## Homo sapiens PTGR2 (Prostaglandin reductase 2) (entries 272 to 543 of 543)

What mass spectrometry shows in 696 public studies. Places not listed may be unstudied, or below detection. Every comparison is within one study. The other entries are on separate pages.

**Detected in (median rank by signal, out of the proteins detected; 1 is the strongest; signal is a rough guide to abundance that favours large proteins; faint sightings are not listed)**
• enteroids — #3300 of 6300 (1 study)
• fibroblasts (Homo sapiens with human cytomegalovirus) — #3400 of 6600 (1 study)
• neurons — #3200 of 5800 (1 study)
• iPSC-derived midbrain dopaminergic neurons — #3500 of 6800 (2 studies, 2700 to 4300)
• monocyte-derived mature dendritic cells (Homo sapiens with Human alphaherpesvirus 2) — #2600 of 3800 (1 study)
• Calu-3 cells (Homo sapiens with Severe acute respiratory syndrome coronavirus 2) — #3700 of 7500 (2 studies, 3600 to 3800)
• Merkel cell carcinoma xenograft tumor (Homo sapiens with Mus musculus) — #4400 of 11000 (1 study)
• kidney tubular epithelial cells — #4100 of 9200 (1 study)
• skin fibroblasts — #3700 of 7300 (2 studies, 3500 to 3800)
• cancer-associated fibroblasts — #3500 of 6700 (2 studies, 3400 to 3700)
• ovarian carcinoma — #2900 of 4400 (1 study)
• HEK293 cells — #3700 of 7100 (25 studies, middle half 3000 to 4200)
• colorectal adenoma — #3400 of 6300 (2 studies, 3200 to 3700)
• A431 cells — #3900 of 8000 (2 studies, 3000 to 4800)
• THP-1 cells — #3400 of 6100 (4 studies, 2800 to 4300)
• RS4;11 cells — #3300 of 5800 (1 study)
• HPAF-II cells — #3100 of 4900 (1 study)
• THP-1 macrophages — #3200 of 5200 (4 studies, 1900 to 3600)
• iPSC-derived endothelial cells — #3600 of 6700 (1 study)
• VL-17A cells — #3400 of 6100 (1 study)
• ARPE-19 cells — #3600 of 6600 (2 studies, 2600 to 4500)
• exocrine pancreas parenchyma — #3400 of 5900 (1 study)
• A375R cells — #3300 of 5600 (1 study)
• NALM-6 cells — #4000 of 8100 (1 study)
• SNU-C5 cells (Homo sapiens with Escherichia coli) — #4200 of 9100 (1 study)
• N/TERT keratinocytes — #3100 of 4700 (1 study)
• luminal progenitor cells — #3400 of 5800 (1 study)
• CA1 region of hippocampus — #3300 of 5300 (1 study)
• WaGa cells (Homo sapiens with Merkel cell polyomavirus) — #2900 of 4200 (1 study)
• GAMG cells — #3800 of 7000 (2 studies, 3100 to 4500)
• SNU-C5 cells — #4000 of 8000 (1 study)
• BLM cells — #4000 of 7700 (1 study)
• A673 cells — #3600 of 6300 (1 study)
• OCI-AML3 cells — #3000 of 4300 (1 study)
• patient-derived tumoroids — #3700 of 6600 (1 study)
• A549 cells (Homo sapiens with Human adenovirus C serotype 5) — #3400 of 5600 (1 study)
• monocyte-derived macrophages — #3500 of 5800 (5 studies, 1900 to 4000)
• SK-MEL-28 cells — #4700 of 11000 (1 study)
• CD34+ hematopoietic stem/progenitor cells — #3800 of 7000 (1 study)
• induced neurons — #4000 of 7600 (3 studies, 2800 to 6000)
• iPSC-derived neurons — #4200 of 8200 (2 studies, 3800 to 4500)
• HMy2.C1R cells — #4100 of 7700 (1 study)
• MEG-01 cells — #3900 of 7300 (2 studies, 3800 to 4100)
• WM239A cells — #3900 of 7200 (1 study)
• neural stem cells — #4300 of 8400 (2 studies, 4100 to 4400)
• U937 cells — #3700 of 6400 (3 studies, 2300 to 4400)
• leukemic stem/progenitor cells — #4100 of 7800 (1 study)
• MCF10A cells — #4000 of 7300 (4 studies, 2900 to 4800)
• neural progenitor cells — #3800 of 6700 (2 studies, 2500 to 5100)
• Jurkat cells — #4000 of 7500 (7 studies, 3500 to 5400)
• QBI-293 cells — #3900 of 7000 (1 study)
• naive T cells — #3400 of 5400 (1 study)
• iPSC-derived neural cells — #4300 of 8300 (1 study)
• A549 cells (Homo sapiens with Influenza B virus) — #3400 of 5300 (1 study)
• RKO cells — #3700 of 5900 (1 study)
• iPS cells — #4000 of 7100 (2 studies, 2700 to 5400)
• A-498 cells — #4100 of 7400 (1 study)
• iPSC-derived astrocytes — #4000 of 6800 (4 studies, 2000 to 4400)
• HFFF-TERT fibroblasts — #4000 of 6900 (2 studies, 3200 to 4700)
• MM1 cells — #3700 of 5900 (1 study)
• cervical squamous cell carcinoma cells — #3800 of 6300 (1 study)
• U-87 MG cells — #4300 of 7900 (2 studies, 3400 to 5200)
• HCT-15 cells — #3700 of 5900 (2 studies, 3100 to 4400)
• Flp-In 293 cells — #4300 of 7700 (1 study)
• SNU-423 cells — #4000 of 6600 (1 study)
• LM2 cells — #4200 of 7400 (1 study)
• embryonic stem cells — #4400 of 8100 (4 studies, 1800 to 5800)
• HL-60 cells — #3700 of 5800 (2 studies, 3700 to 3800)
• RCC4 cells — #3900 of 6300 (1 study)
• lymphoma cell lines — #4700 of 9100 (1 study)
• cholangiocytes — #4300 of 7500 (1 study)
• placenta barrier model — #4200 of 7000 (1 study)
• LP-1 cells — #4500 of 8100 (1 study)
• esophagus — #3900 of 6000 (1 study)
• craniopharyngioma — #3600 of 5300 (1 study)
• GP2d cells — #3900 of 6200 (1 study)
• HFFF-TERT fibroblasts (Homo sapiens with Vaccinia virus) — #4200 of 6900 (2 studies, 3400 to 4900)
• SCaBER cells — #3700 of 5400 (1 study)
• telencephalic organoids — #3800 of 5900 (1 study)
• U251 cells — #4100 of 6600 (2 studies, 3500 to 4600)
• proximal tubular epithelial cells — #4000 of 6400 (1 study)
• U1 cells (Homo sapiens with Human immunodeficiency virus 1) — #4000 of 6400 (1 study)
• 1BR3-hTERT cells — #4300 of 7400 (1 study)
• Mast97 cells — #4700 of 8700 (1 study)
• EGI-1 cells — #3900 of 5800 (1 study)
• 1321N1 cells — #5300 of 11000 (1 study)
• bone marrow mesenchymal stromal cells — #3900 of 5800 (1 study)
• BE(2)-C cells — #4400 of 7400 (1 study)
• HFFF2 cells — #4200 of 6700 (1 study)
• fibroblasts — #4400 of 7300 (1 study)
• head and neck squamous cell carcinoma tumor — #5000 of 9200 (1 study)
• fibroblasts (Homo sapiens with Murine respirovirus) — #4400 of 7300 (1 study)
• MAST109 cells — #4800 of 8700 (1 study)
• HEL92.1.7 cells — #4000 of 5800 (1 study)
• astrocytes (Homo sapiens with Severe acute respiratory syndrome coronavirus 2) — #3900 of 5600 (1 study)
• colon cancer cells — #4100 of 6100 (1 study)
• SKM-1 cells — #4100 of 6000 (1 study)
• RC-K8 cells — #4700 of 7800 (1 study)
• MV4-11 cells — #4800 of 8400 (2 studies, 4600 to 5100)
• foreskin fibroblasts — #4500 of 7200 (1 study)
• Ramos cells — #4300 of 6600 (1 study)
• SK-N-BE(2) cells — #4600 of 7600 (1 study)
• MOLT-4 cells — #4200 of 6100 (1 study)
• NCI-H929 cells — #5000 of 8500 (1 study)
• T-REx-293 cells — #5100 of 8900 (1 study)
• iPSC-derived cardiac cells — #4500 of 6800 (1 study)
• skin tumor — #4400 of 6500 (1 study)
• LPS141 cells — #4500 of 6600 (1 study)
• SW1990 cells — #4700 of 7000 (1 study)
• Huh7 cells (Homo sapiens with Severe acute respiratory syndrome coronavirus 2) — #4900 of 7600 (1 study)
• KBM-7 cells — #4900 of 7500 (1 study)
• HepG2 cells — #5200 of 8200 (5 studies, 4000 to 5900)
• N/TERT-1 keratinocytes — #4800 of 6900 (1 study)
• embryoid bodies — #5500 of 9000 (1 study)
• gastric cancer cell lines — #5000 of 7500 (1 study)
• cultured cancer cells — #5300 of 8300 (1 study)
• HFFF-TERT fibroblasts (Homo sapiens with Human betaherpesvirus 5) — #5100 of 7800 (1 study)
• MEL202 R625G-DEG cells — #5200 of 7900 (1 study)
• KCNR cells — #5400 of 8700 (1 study)
• T-ALL cells — #5100 of 7500 (1 study)
• OCI-Ly1 cells — #5300 of 7900 (1 study)
• lentoid bodies — #5600 of 8700 (1 study)
• SK-MEL-147 cells — #5300 of 8000 (1 study)
• 293T cells — #5200 of 7600 (1 study)
• 293T cells (Homo sapiens with Severe acute respiratory syndrome coronavirus 2) — #5200 of 7600 (1 study)
• HT-1080 cells — #5700 of 8900 (1 study)
• JJN-3 cells — #5600 of 8400 (1 study)
• D283 Med cells — #6000 of 9600 (1 study)
• SW1463 cells — #5900 of 8600 (1 study)

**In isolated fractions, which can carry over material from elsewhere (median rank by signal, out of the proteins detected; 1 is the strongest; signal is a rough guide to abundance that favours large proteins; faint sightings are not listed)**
• spinal cord, synaptoneurosomes — #810 of 5500 (1 study)
• retina, lysis buffer extract — #740 of 4400 (1 study)
• brain white matter, myelin — #800 of 4600 (1 study)
• fibroblasts, cytosol — #1100 of 6100 (1 study)
• fibroblasts, cytosol (Homo sapiens with Murine respirovirus) — #1100 of 5900 (1 study)
• LNCaP cells, extracellular vesicles — #930 of 3800 (1 study)
• white matter, extracellular vesicles — #900 of 3500 (1 study)
• hippocampus, lysis buffer extract — #1200 of 4300 (1 study)
• Huh7 cells, cytoplasm — #1400 of 5700 (1 study)
• retina, RIPA buffer extract — #1300 of 4600 (1 study)

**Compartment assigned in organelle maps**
• cytosol — U2OS cells, HEK293 cells, SGBS adipocytes, iPSC-CMs, A549 cells
• cytosol, including cytoskeleton — MCF7 cells, U251 cells

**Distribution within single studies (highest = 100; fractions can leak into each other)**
• prostate cancer cell lines 100, haematopoietic and lymphoid cancer cell lines 57, large intestine cancer cell lines 48, lung cancer cell lines 47, down to urinary tract cancer cells 21
• MCF7 cells 100, HCC1937 cells 89, LCC2 cells 81, HCC1569 cells 79, down to HCC1954 cells 54
• T47D cells 100, MCF7 cells 39, MDA-MB-157 cells 32, HCC1419 cells 30, down to SUM149PT cells 11
• ME-1 cells 100, RS4;11 cells 66, Kasumi-1 cells 60, MM1 cells 58, down to OCI-AML2 cells 16
• A375 cells 100, G-361 cells 64, SK-MEL-1 cells 57, SK-MEL-3 cells 49, down to SH-4 cells 32
• NALM-16 cells 100, COG-LL-394h cells 92, MHH-CALL-4 cells 83, TMD5 cells 82, down to P30-OHKUBO cells 26
• COR-L24 cells 100, TT cells 85, KYSE-270 cells 4, SU.86.86 cells 1
• Huh7 cells 100, Hep3B cells 79, HLE cells 35, HuH-6 cells 29, down to HepG2 cells 14
• NCI-H2030 cells 100, A431 cells 75, NCI-H1975 cells 64, MCF7 cells 44, down to LPS141 cells 11
• HPAC cells 100, Panc 10.05 cells 77, PANC-1 cells 52, AsPC-1 cells 52, down to SW1990 cells 16
• LNCaP cells 100, U2OS cells 22, MCF7 cells 16, K562 cells 11, down to HepG2 cells 5
• Huh7 cells 100, Hep3B cells 79, HLE cells 34, Huh-6 cells 29, down to HepG2 cells 14
• NIH:OVCAR-3 cells 100, SK-OV-3 cells 80, CaOV3 cells 75, KURAMOCHI cells 61, down to IGROV1 cells 20
• fractions of neural stem cells: cytosol 100, whole 76, nucleus 21

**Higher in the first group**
• 22Rv1 prostate cancer cells vs benign RWPE-1 cells, both in MEM, in human 22Rv1 prostate cancer cells vs human RWPE-1 benign prostate epithelial cells: 3.3-fold (n=3)
• c9+FTLD-TDP vs healthy control, in brain tissue from human donors: 1.8-fold (n=10)
• SARS-CoV-2 infection (24 h) vs mock, in human Calu-3 cells: 1.4-fold (n=3)
• Torin vs DMSO, in cultured human cells (FamC set): 1.4-fold (n=4)
• 14 days of differentiation (PBS) vs undifferentiated, in human neural stem cells differentiated in culture for 14 days vs human neural stem cells in culture: 2.1-fold (n=3)
• 30 days of differentiation vs undifferentiated stem cells, in human neocortex-derived neuroepithelial stem cell cultures: 7.1-fold (n=3)
• 60 days of differentiation vs undifferentiated stem cells, in human neocortex-derived neuroepithelial stem cell cultures: 10-fold (n=3)
• 90 days of differentiation vs undifferentiated stem cells, in human neocortex-derived neuroepithelial stem cell cultures: 15-fold (n=3)
• 120 days of differentiation vs undifferentiated stem cells, in human neocortex-derived neuroepithelial stem cell cultures: 7.2-fold (n=2)
• cerebral amyloid angiopathy vs non-demented controls (Braak 0-3), in frontal cortex tissue homogenates from human donors: 1.5-fold (n=5)
• 5 µM FRB56 vs untreated, in patient-derived GNS166 glioma stem cells cultured as adherent neural stem cell cultures: 1.6-fold (n=4)
• ATP5F1B knockout vs wild type, in human HEK293 cells: 1.7-fold (n=3)
• NDUFB10 knockout vs wild type, in human HEK293T cells: 1.6-fold (n=3)
• PHD2 and GSTP1 double knockout vs control, in human HT29 colorectal cancer cells: 1.9-fold (n=3)
• day 60 vs day 5 of maturation, wild type, in human iPSC-derived cardiomyocytes: 7-fold (n=3)
• day 60 vs day 5 of maturation, cTnC D65A mutant, in human iPSC-derived cardiomyocytes: 5.1-fold (n=3)
• day 17 of differentiation vs day 0, in human induced pluripotent stem cells differentiated into keratinocytes in culture: 2.2-fold (n=5)
• imatinib-resistant ImR vs parental K562, both drug-free, in human K562 chronic myeloid leukemia cells and their imatinib-resistant derivative ImR: 1.4-fold (n=4)
• chromophobe renal cell carcinoma tumour vs adjacent healthy kidney tissue, in adjacent non-tumour kidney tissue from patients with chromophobe renal cell carcinoma: 1.8-fold (n=10)
• differentiation day 2 (48 h) vs proliferating myoblasts (day -1), in immortalized human KM155C25 skeletal muscle satellite cells: 1.4-fold (n=3)
• differentiation day 3 (72 h) vs proliferating myoblasts (day -1), in immortalized human KM155C25 skeletal muscle satellite cells: 1.5-fold (n=3)
• differentiation day 4 (96 h) vs proliferating myoblasts (day -1), in immortalized human KM155C25 skeletal muscle satellite cells: 1.7-fold (n=3)
• apalutamide-resistant vs parental, in human LNCaP prostate cancer cells grown in 2D culture: quantified only in Apalutamide-resistant 2D (n=3)
• apalutamide-resistant vs parental, in human LNCaP prostate cancer cells grown as 3D organoids in matrix: 2-fold (n=4)
• LNCaP prostate cancer cells vs benign RWPE-1 cells, both in MEM, in human LNCaP prostate cancer cells vs human RWPE-1 benign prostate epithelial cells: 4-fold (n=3)
• long-term estrogen-deprived (LTED) vs parental, both serum-starved and unstimulated, in human MCF7 breast cancer cells: 1.9-fold (n=3)
• tamoxifen-resistant (TAMR) vs parental, both serum-starved and unstimulated, in human MCF7 breast cancer cells: 1.5-fold (n=3)
• long-term estrogen-deprived (LTED) cells in their own estrogen-free medium vs parental cells in normal medium, in human MCF7 breast cancer cells: 1.8-fold (n=3)
• tamoxifen-resistant (TAMR) cells with 4-hydroxytamoxifen vs parental cells in normal medium, in human MCF7 breast cancer cells: 1.7-fold (n=3)
• long-term estrogen deprivation vs parental regular medium, in human MCF7 breast cancer cells: 2.1-fold (n=3)
• radioresistant vs parental (radiosensitive), in human MDA-MB-231 triple-negative breast cancer cells: 2.1-fold (n=3)
• pomalidomide (24 h) vs DMSO, in human MM.1S multiple myeloma cells: 1.5-fold (n=2)
• YKL-06-102 (24 h) vs DMSO, in human MM.1S multiple myeloma cells: 1.6-fold (n=2)
• CAF-induced MDSC vs immature dendritic cells, in monocyte-derived myeloid cells from healthy human blood donors: 1.8-fold (n=3)
• day 10 vs day 1 of differentiation, without IGF1, in primary human myotubes differentiated in culture from skeletal muscle myoblasts in serum-free medium: 1.7-fold (n=4)
• day 10 vs day 1 of differentiation, with IGF1, in primary human myotubes differentiated in culture from skeletal muscle myoblasts in serum-free medium: 2.1-fold (n=4)
• EZH2 inhibitor vs DMSO, in human OCI-Ly18 diffuse large B cell lymphoma cells: 1.8-fold (n=4)
• RMC-7977 (168 h) vs DMSO, in human PANC-1 pancreatic cancer cells: 1.6-fold (n=3)
• day 59 duct-like organoids vs day 13 pancreatic progenitors, in pancreatic cells differentiated in vitro from human embryonic stem cell line HUES8: 2.2-fold (n=3)
• 5 uM brequinar (7 days) vs DMSO, in human PaTu-8902 pancreatic cancer cells: 2.4-fold (n=3)
• palbociclib 6 days vs 2 days, in human RPE1 cells arrested in G1 with palbociclib: 1.3-fold (n=3)
• retinoic acid then retinoic acid plus TPA in 10% FBS for 6 days vs undifferentiated, in human SH-SY5Y neuroblastoma cells: 1.5-fold (n=3)
• retinoic acid then retinoic acid plus TPA in 3% FBS for 6 days vs undifferentiated, in human SH-SY5Y neuroblastoma cells: 1.7-fold (n=3)
• differentiation for 10 days vs undifferentiated, wild type, in human SH-SY5Y neuroblastoma cells: 1.8-fold (n=3)
• MPP8 knockout vs non-targeting control, in human SK-N-BE2 neuroblastoma cells expressing Cas9: quantified only in MPP8 knockout (n=3)
• semantic dementia vs non-demented controls, in laser-microdissected grey matter of temporal cortex from human post-mortem brain: 2.5-fold (n=22)
• early-onset Alzheimer's disease vs age-matched cognitively unimpaired younger controls, in post-mortem middle temporal lobe grey matter from human donors: 2-fold (n=11)
• PMA-differentiated M0 macrophages vs undifferentiated THP-1 monocytes, in PMA-differentiated human THP-1 macrophages vs human THP-1 cells: 1.6-fold (n=3)
• DON vs untreated, in human U937 promonocytic cells: 1.3-fold (n=3)
• TA shRNA knockdown vs wild type (10 days), in human WaGa Merkel cell carcinoma cells: 2.6-fold (n=3)
• MS chronic inactive lesion vs control white matter, in laser-microdissected formalin-fixed post-mortem human brain tissue: 4.7-fold (n=3)

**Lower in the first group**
• PeS-9 (4 µM, 4 h) vs DMSO vehicle, in human 22Rv1 prostate cancer cells: 1.8-fold (n=3)
• PeS-9 (4 µM, 48 h) vs DMSO vehicle, in human 22Rv1 prostate cancer cells: 1.6-fold (n=3)
• CR-1-31-B (10 nM, 36 h) vs DMSO, in human A375 melanoma cells: 1.9-fold (n=4)
• osteogenic induction for 14 days vs growth medium (day 0), mock control cells, in human ASC/TERT1 adipose-derived mesenchymal stem cells carrying an empty vector: 1.9-fold (n=3)
• osteogenic induction for 14 days vs growth medium (day 0), control shRNA cells, in human ASC/TERT1 adipose-derived mesenchymal stem cells carrying a control shRNA vector: 1.7-fold (n=3)
• ancestral SARS-CoV-2 (7 days) vs UV-inactivated ancestral virus, in human Calu-3 lung adenocarcinoma cells: 1.3-fold (n=3)
• ancestral SARS-CoV-2 (7 days) vs not infected, in human Calu-3 lung adenocarcinoma cells: 1.4-fold (n=3)
• alpha variant SARS-CoV-2 (7 days) vs not infected, in human Calu-3 lung adenocarcinoma cells: 1.5-fold (n=3)
• 96 h after BCR stimulation vs before stimulation, in primary chronic lymphocytic leukemia B cells from peripheral blood of patients, cultured ex vivo: 1.6-fold (n=6)
• inflamed Crohn's disease vs non-IBD control, in colon mucosa from surgical resections of humans: 1.5-fold (n=8)
• embryoid bodies vs iPSCs, in embryoid bodies differentiated from human hi12 iPSCs vs human hi12 induced pluripotent stem cells: 1.5-fold (n=3)
• TM9SF2 knockdown vs non-targeting shRNA control, in human H460 lung cancer cells: 3.4-fold (n=3)
• 40 µM berberine vs DMSO control, in human HCT116 colon cancer cells: quantified only in control (n=3, technical repeats)
• MG132 (from 2 h after infection) vs no MG132, in vaccinia virus infection at 12 h, in human HFFF-TERT fibroblasts: 1.4-fold (n=3)
• day 1 vs day 0 of neuronal differentiation, in H9 human embryonic stem cells differentiating into induced neurons by NGN2 induction: 1.3-fold (n=2)
• day 2 vs day 0 of neuronal differentiation, in H9 human embryonic stem cells differentiating into induced neurons by NGN2 induction: 1.3-fold (n=2)
• lesional vs non-lesional skin of psoriasis patients, in laser-microdissected inner epidermis (excluding stratum corneum) of human skin biopsies: 1.6-fold (n=8)
• lesional psoriasis skin vs healthy control skin, in laser-microdissected inner epidermis (excluding stratum corneum) of human skin biopsies: 2-fold (n=8)
• passage 0 vs day 17 of differentiation, in human induced pluripotent stem cells differentiated into keratinocytes in culture: 1.8-fold (n=5)
• day 7 of neuronal differentiation vs undifferentiated iPSCs, in human KOLF2.1J iPSCs differentiated into neurons in culture: 1.9-fold (n=5)
• day 10 of neuronal differentiation vs undifferentiated iPSCs, in human KOLF2.1J iPSCs differentiated into neurons in culture: 1.8-fold (n=5)
• day 14 of neuronal differentiation vs undifferentiated iPSCs, in human KOLF2.1J iPSCs differentiated into neurons in culture: 2.1-fold (n=5)
• day 21 of neuronal differentiation vs undifferentiated iPSCs, in human KOLF2.1J iPSCs differentiated into neurons in culture: 2-fold (n=5)
• day 28 of neuronal differentiation vs undifferentiated iPSCs, in human KOLF2.1J iPSCs differentiated into neurons in culture: 2-fold (n=5)
• day 4 of differentiation vs day 0 iPSCs, in human Ff-I01 iPSCs differentiated into hepatocyte-like cells in 2D culture: 2.6-fold (n=2)
• day 7 of differentiation vs day 0 iPSCs, in human Ff-I01 iPSCs differentiated into hepatocyte-like cells in 2D culture: 4.7-fold (n=3)
• day 9 of differentiation vs day 0 iPSCs, in human Ff-I01 iPSCs differentiated into hepatocyte-like cells in 2D culture: 4.9-fold (n=3)
• day 11 of differentiation vs day 0 iPSCs, in human Ff-I01 iPSCs differentiated into hepatocyte-like cells in 2D culture: 4.9-fold (n=3); this study has 3 more such comparisons
• hepatocellular carcinoma tumor vs adjacent non-tumorous liver, in immune cell-depleted cell pellets (tumor, hepatocyte and stromal cells) from liver tissue of patients with hepatocellular carcinoma: 2.2-fold (n=29)
• doxycycline-induced expanded PABPN1 (Ala16) vs vehicle, in cytosolic fraction of human MB135 myoblasts with inducible PABPN1 Ala16: 2.1-fold (n=3)
• signet ring carcinoma cells vs non-cancerous epithelial cells, in laser-microdissected cells from formalin-fixed prostate tissue of a patient with signet ring cell carcinoma: 2.3-fold (n=3)
• 48 h after enzymatic dissociation vs undissociated monolayer, in human induced pluripotent stem cell-derived retinal pigment epithelium monolayers: 1.3-fold (n=3)
• palbociclib alone (enlarged) vs palbociclib plus Torin1 for 6 days, in human RPE1 cells arrested in G1 with palbociclib: 1.6-fold (n=3)
• VZV infection (30 h) vs uninfected, in human SK-N-BE2 neuroblastoma cells: 1.6-fold (n=4)
• periprosthetic joint infection vs non-infectious arthroplasty failure, in sonicate fluid from arthroplasty components removed at revision surgery from people: 2.1-fold (n=24)
• MZ1-resistant vs parental, in human SUM159 breast cancer cells: 3.7-fold (n=4)

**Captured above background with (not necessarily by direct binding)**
• x-alk-IAA probe with UV vs DMSO vehicle, in neutravidin pull-downs of clicked probe-labeled proteins from human epithelial cancer cells: quantified only in x-alk-IAA UV (n=4)
• x-alk-IAA probe with UV vs without UV, in neutravidin pull-downs of clicked probe-labeled proteins from human epithelial cancer cells: quantified only in x-alk-IAA UV (n=4)
• EGFP-MAST1 truncation mast168 pull-down vs EGFP alone, in GFP-Trap pull-downs from human HEK293 cells overexpressing EGFP-tagged constructs: quantified only in MAST1 trunc 168 (n=3)
• probe XO44 (2 µM, 1 h) vs DMSO, in probe-labelled proteins enriched by NeutrAvidin pull-down from human Jurkat cells: 5.7-fold (n=3)
• probe 5a (2 µM, 1 h) vs DMSO, in probe-labelled proteins enriched by NeutrAvidin pull-down from human Jurkat cells: 4.9-fold (n=3)
• probe 5b (2 µM, 1 h) vs DMSO, in probe-labelled proteins enriched by NeutrAvidin pull-down from human Jurkat cells: 5.2-fold (n=3)
• probe 5c (2 µM, 1 h) vs DMSO, in probe-labelled proteins enriched by NeutrAvidin pull-down from human Jurkat cells: 11-fold (n=3); this study has 3 more such comparisons
• 3D spheres enriched for cancer stem cells vs adherent 2D culture, in primary high-grade serous ovarian cancer cells derived from patient ascites and cultured ex vivo: 2-fold (n=10)
• OB-b3 probe vs parent compound OB-b alone, in streptavidin-type (NeutrAvidin) enrichment of probe-labelled proteins from human SJSA-1 cells: quantified only in probe (n=4)

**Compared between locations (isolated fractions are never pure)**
• late vs early endosomes, infected without amphotericin B, in Homo sapiens A549 cells: 2.7-fold higher (n=3)
• density fraction 4 (endo-lysosomal-enriched EVs) vs fraction 1 (plasma membrane-enriched EVs), in extracellular vesicles isolated by density gradient from postmortem brain tissue of individuals with Alzheimer's disease: 1.8-fold lower (n=8)
• nucleus vs cytosol, resting cells, in Homo sapiens CD4+ T cells: 5.2-fold lower (n=3)
• membrane/organelle fraction vs cytosol, resting cells, in Homo sapiens CD4+ T cells: 2.7-fold lower (n=3)
• isolated cerebral vessels vs bulk cortical tissue, in cortical brain tissue of healthy adult humans: 11-fold lower (n=4)
• epithelium overlying fibroblastic foci vs IPF alveoli, in laser-capture microdissected formalin-fixed lung tissue from humans: 7.6-fold lower (n=11)
• fibroblastic foci vs IPF alveoli, in laser-capture microdissected formalin-fixed lung tissue from humans: 3.3-fold lower (n=12)
• nuclear fraction vs cytoplasmic fraction, in Homo sapiens HEK293F cells: quantified only in cytoplasm input (n=4)
• HepG2 cells vs PH5CH hepatocytes, in Homo sapiens: 2.1-fold lower (n=3)
• HUVECs vs iPSCs, in Homo sapiens: 3.9-fold lower (n=3)
• hiPS cells vs HEK293 cells, both carrying inducible KRAB-dCas9, in Homo sapiens: 5-fold lower (n=3)
• neurites vs somata, wild-type ZNF804A, in Homo sapiens iPSC-derived cortical neurons: 1.5-fold higher (n=5)
• KURAMOCHI vs OVSAHO cells, in Homo sapiens: 2.6-fold higher (n=6)
• KURAMOCHI vs NIHOVCAR3 cells, in Homo sapiens: 1.6-fold lower (n=6)
• nucleus vs whole cell input, in human neural stem cells: 3.4-fold lower (n=4)
• nucleus vs cytosol, in human neural stem cells: 4.5-fold lower (n=4)
• hSYN1::dTomato+ neurons vs SOX2::EGFP+ progenitors at day 40, in Homo sapiens: 1.5-fold lower (n=3)
• fibroblast-like synoviocytes vs mesenchymal stromal cells, in Homo sapiens: 2.1-fold higher (n=5)
• whole adipose tissue vs stromal vascular fraction, in Homo sapiens: 1.8-fold higher (n=7)

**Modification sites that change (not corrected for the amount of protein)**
• S270 phosphorylation (Q8N8N7): DYRK1A(WT)-SFB overexpression vs parental, in human RPE-1 retinal pigment epithelial cells: 2.5-fold lower (n=4)
• S270 phosphorylation (Q8N8N7): kinase-dead DYRK1A(K188R)-SFB vs wild-type DYRK1A-SFB overexpression, in human RPE-1 retinal pigment epithelial cells: 2.6-fold higher (n=4)